Title: Glomerular proteome of mice immunized with nephrin ectodomain versus PBS controls

Mice were immunized with the recombinant murine nephrin ectodomain and then produced autoantibodies against nephrin. Control mice received PBS. Nephrin is the core structural protein of the podocyte slit diaphragm, and in this model the antibodies cause nephrotic syndrome with features of minimal change disease. Glomeruli were isolated three weeks after immunization.

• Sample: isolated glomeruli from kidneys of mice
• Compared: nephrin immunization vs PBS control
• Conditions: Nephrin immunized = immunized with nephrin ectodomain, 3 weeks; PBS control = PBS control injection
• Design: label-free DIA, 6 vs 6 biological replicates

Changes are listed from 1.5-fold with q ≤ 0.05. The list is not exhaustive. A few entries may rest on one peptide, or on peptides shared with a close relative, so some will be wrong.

Of 8401 proteins compared, 58 were higher and 3 lower in “Nephrin immunized” than in “PBS control”.

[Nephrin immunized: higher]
Gene name	Name	Fold change	q
Ighg1	Ig gamma-1 chain C region, membrane-bound form	16-fold	0.0006
Lrrc32	Transforming growth factor beta activator LRRC32	8.5-fold	0.04
Uhrf1	E3 ubiquitin-protein ligase UHRF1	6.4-fold	0.04
Serpind1	Heparin cofactor 2	6.2-fold	0.01
Racgap1	Rac GTPase-activating protein 1	5.5-fold	0.04
Mthfd2	Bifunctional methylenetetrahydrofolate dehydrogenase/cyclohydrolase, mitochondrial	5.1-fold	0.02
Igkv6-25	Ig-like domain-containing protein	4.7-fold	0.04
Igkv1-110	Ig-like domain-containing protein	4.6-fold	0.04
Ccn1	CCN family member 1	4.2-fold	0.02
Mbl2	Mannose-binding protein C	4-fold	0.02
Serpine1	Plasminogen activator inhibitor 1	3.8-fold	0.02
C4bpa	C4b-binding protein	3.5-fold	0.01
Plod2	Procollagen-lysine,2-oxoglutarate 5-dioxygenase 2	3.3-fold	0.02
Apob	Apolipoprotein B-100	3.2-fold	0.04
Igkv6-23	Ig-like domain-containing protein	2.8-fold	0.01
Ighv1-31	Ig-like domain-containing protein	2.7-fold	0.01
C4b	Complement C4-B	2.7-fold	0.02
C1qb	Complement C1q subcomponent subunit B	2.7-fold	0.02
Igkv5-48	Immunoglobulin kappa variable 5-48	2.5-fold	0.01
Myadm	Myeloid-associated differentiation marker	2.4-fold	0.04
H2-Q10	H-2 class I histocompatibility antigen, Q10 alpha chain	2.4-fold	0.02
Ahsg	Alpha-2-HS-glycoprotein	2.4-fold	0.02
Alb	Albumin	2.3-fold	0.02
Fam171a2	Protein FAM171A2	2.3-fold	0.01
P01631	Ig kappa chain V-II region 26-10	2.3-fold	0.01
Igkv1-117	Ig-like domain-containing protein	2.3-fold	0.02
Masp1	Mannan-binding lectin serine protease 1	2.3-fold	0.006
Serping1	Plasma protease C1 inhibitor	2.2-fold	0.01
P01804	Ig heavy chain V-III region HPC76	2.2-fold	0.02
Pamr1	Inactive serine protease PAMR1	2.2-fold	0.02
Reln	Reelin	2.2-fold	0.02
Igkv12-41	Immunoglobulin kappa chain variable 12-41	2.1-fold	0.04
Jund	Transcription factor JunD	2.1-fold	0.02
Igkv8-24	Ig-like domain-containing protein	2.1-fold	0.006
C1s1	Complement C1s-1 subcomponent	2.1-fold	0.01
Gprc5a	Retinoic acid-induced protein 3	2-fold	0.04
Serpina1b	Alpha-1-antitrypsin 1-2	1.9-fold	0.02
Eng	Endoglin	1.9-fold	0.03
Cbfb	Core-binding factor subunit beta	1.9-fold	0.04
Igkc	Immunoglobulin kappa constant	1.9-fold	0.01
C1ra	Complement C1r-A subcomponent	1.9-fold	0.02
Scel	Sciellin	1.8-fold	0.01
Ighm	Immunoglobulin heavy constant mu	1.8-fold	0.01
Plekhh2	Pleckstrin homology domain-containing family H member 2	1.8-fold	0.004
P4ha2	Prolyl 4-hydroxylase subunit alpha-2	1.8-fold	0.02
Ighv14-1	Ig-like domain-containing protein	1.8-fold	0.02
Mcam	Cell surface glycoprotein MUC18	1.8-fold	0.04
Lnpep	Leucyl-cystinyl aminopeptidase	1.7-fold	0.04
Tmed1	Transmembrane emp24 domain-containing protein 1	1.6-fold	0.04
Vim	Vimentin	1.6-fold	0.02
Jchain	Immunoglobulin J chain	1.6-fold	0.04
Twsg1	Twisted gastrulation protein homolog 1	1.6-fold	0.04
Ppic	Peptidyl-prolyl cis-trans isomerase C	1.6-fold	0.03
Reep5	Receptor expression-enhancing protein 5	1.6-fold	0.02
Cxadr	Coxsackievirus and adenovirus receptor homolog	1.6-fold	0.03
Rab33b	Ras-related protein Rab-33B	1.6-fold	0.02
Fndc3b	Fibronectin type III domain-containing protein 3B	1.5-fold	0.04
Mgat5	Alpha-1,6-mannosylglycoprotein 6-beta-N-acetylglucosaminyltransferase A	1.5-fold	0.04

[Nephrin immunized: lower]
Gene name	Name	Fold change	q
Chil3	Chitinase-like protein 3	2.6-fold	0.004
Gpc1	Glypican-1	2.3-fold	0.01
Atp5f1e	ATP synthase F(1) complex subunit epsilon, mitochondrial	1.9-fold	0.04

The immunoglobulin gamma-1 heavy chain rises most strongly, and several kappa chains also rise, together with classical and lectin complement components (C1q, C1s, C4, mannose-binding protein C, MASP1). This pattern fits autoantibody binding in the glomerulus with complement engagement. The increases in albumin, apolipoprotein B and other plasma proteins may reflect protein leak across the damaged filtration barrier or plasma trapped in the capillaries, so they should not be read as glomerular synthesis.